# DOPAC

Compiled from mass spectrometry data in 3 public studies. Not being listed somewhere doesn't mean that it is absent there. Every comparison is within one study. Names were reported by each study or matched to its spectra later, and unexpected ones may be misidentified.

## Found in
cerebral cortex (Mus musculus): 1 study
tumor-associated myeloid cells (Mus musculus): 1 study
bone marrow-derived macrophages (Mus musculus): 1 study